# Saccharomyces cerevisiae TAH11 – Cell division cycle protein CDT1

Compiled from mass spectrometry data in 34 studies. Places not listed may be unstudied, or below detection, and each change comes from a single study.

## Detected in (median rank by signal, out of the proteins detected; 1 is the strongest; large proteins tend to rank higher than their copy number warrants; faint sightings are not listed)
cultured cells [#2100 of 3700 (29 studies, middle half 1800 to 2500)]

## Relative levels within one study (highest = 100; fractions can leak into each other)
fractions of cultured cells: 78,000 g pellet 100, 6,000 g pellet 72, 24,000 g pellet 64, 12,000 g pellet 63, down to cytosol 45

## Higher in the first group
rpn4 deletion vs wild type, both untreated, in wild-type Saccharomyces cerevisiae cells grown in SCD medium: 1.5x (n=4)
42 °C for 30 min vs 25 °C, control strain, in Saccharomyces cerevisiae anchor-away strain cells: 2.8x (n=3)
42 °C for 30 min vs 25 °C, Hsf1-depleted Msn2/4-deleted cells, in Saccharomyces cerevisiae anchor-away strain cells: 2x (n=3)
2 h recovery vs YPE growth, wild type, in Saccharomyces cerevisiae cells: 1.5x (n=3)

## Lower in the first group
tunicamycin (4 h) vs untreated, in rpn4 deletion cells, in wild-type Saccharomyces cerevisiae cells grown in SCD medium: 1.6x (n=4)
46 °C for 10 min vs 25 °C, in soluble fraction of Saccharomyces cerevisiae cultures: quantified only in 25 °C (n=3)
46 °C for 30 min vs 25 °C, in soluble fraction of Saccharomyces cerevisiae cultures: quantified only in 25 °C (n=3)
nitrogen limitation (C/N 50) vs carbon limitation, in Saccharomyces cerevisiae chemostat cultures at dilution rate 0.2 per hour: 1.3x (n=2)
42 °C for 60 min vs 25 °C, wild type, in Saccharomyces cerevisiae cells: quantified only in WT soluble 25C (n=3)
37 °C for 60 min vs 25 °C, Hsf1-depleted Msn2/4-deleted cells, in Saccharomyces cerevisiae cells: quantified only in Mutant soluble 25C (n=3)
ethanol vs glucose as carbon source, wild type, in Saccharomyces cerevisiae cells: 1.8x (n=4)
oleate vs glucose as carbon source, in whole cells of Saccharomyces cerevisiae strain BY4741: 1.8x (n=4)

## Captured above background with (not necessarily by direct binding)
HA-PUB1 WT pull-down vs background control pull-down, in anti-HA pull-downs from Saccharomyces cerevisiae cell lysates: 4.6x (n=5)
GFP-Sgt1 pull-down vs GFP alone, at 30 °C, in anti-GFP pull-downs from Saccharomyces cerevisiae cells expressing GFP or GFP-Sgt1: 2.1x (n=4)

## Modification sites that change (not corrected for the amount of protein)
S479 phosphorylation (P47112): nitrogen starvation vs exponential growth, wild type, in Saccharomyces cerevisiae wild-type cells grown in synthetic dextrose complete medium: 3.7x lower (n=6)